== Arabidopsis thaliana AGD5 (ADP-ribosylation factor GTPase-activating protein AGD5) ==

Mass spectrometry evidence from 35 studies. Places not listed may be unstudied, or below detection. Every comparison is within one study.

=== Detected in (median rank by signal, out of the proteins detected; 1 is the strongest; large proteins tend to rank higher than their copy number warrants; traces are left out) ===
* root | rank 1600 of 6200 (4 studies, 820 to 2300)
* dry seed | rank 1200 of 2800 (1 study)
* cell suspension culture | rank 1800 of 4800 (1 study)
* seed | rank 2300 of 7800 (1 study)
* leaf | rank 1800 of 4000 (2 studies, 1200 to 2300)
* seedling | rank 2100 of 5200 (10 studies, middle half 1900 to 2500)
* rosette | rank 2100 of 4600 (2 studies, 1700 to 2600)
* shoot | rank 2100 of 4400 (3 studies, 660 to 3000)
* cultured cells | rank 1900 of 3500 (3 studies, 1700 to 3800)
* whole plant | rank 2300 of 4600 (5 studies, 1400 to 3000)
* leaf epidermis | rank 2100 of 3700 (1 study)

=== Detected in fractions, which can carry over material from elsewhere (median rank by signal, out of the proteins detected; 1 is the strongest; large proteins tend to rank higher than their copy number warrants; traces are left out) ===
* cultured cells, clathrin-coated vesicles | rank 190 of 3400 (1 study)
* cell suspension culture, soluble fraction | rank 1400 of 6000 (1 study)

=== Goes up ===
* var1-1 mutant vs wild type, under cold stress at 12 °C [whole Arabidopsis thaliana plants]: 4.1-fold (n=3)
* nitrogen starvation vs control with nitrogen [Arabidopsis thaliana Col-0 plants]: 3.6-fold (n=4)

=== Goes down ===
* Cvi-0 vs Col-0, imbibed seeds, monosomal fraction [seeds of Arabidopsis thaliana accession Cvi-0 vs seeds of Arabidopsis thaliana accession Col-0]: 2.4-fold (n=3)
* carbon starvation vs control with carbon, in atg5 knockout [Arabidopsis thaliana plants]: 1.8-fold (n=4)
* carbon starvation vs control with carbon, in atg8 nine-gene mutant [Arabidopsis thaliana plants]: 1.7-fold (n=4)

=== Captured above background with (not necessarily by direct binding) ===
* MKK1-TurboID pull-down vs TurboID alone [streptavidin-enriched biotinylated proteins from aerial parts of estradiol-induced transgenic Arabidopsis thaliana plants]: quantified only in MKK1-TurboID (n=3)
* BIN2-YFP-TurboID vs YFP-YFP-TurboID proximity labeling [transgenic Arabidopsis thaliana seedlings expressing TurboID fusions, grown 16 days on 14N or 15N medium]: 6.7-fold (n=2)